== Danio rerio zgc:77052, heterogeneous nuclear ribonucleoprotein A/Bb ==

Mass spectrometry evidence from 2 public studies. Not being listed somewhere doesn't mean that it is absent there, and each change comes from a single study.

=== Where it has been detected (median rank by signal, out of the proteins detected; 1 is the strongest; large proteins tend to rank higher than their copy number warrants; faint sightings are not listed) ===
larva  no. 220 of 1300 (1 study)
atrium  no. 1200 of 5300 (1 study)
ventricle  no. 1100 of 5000 (1 study)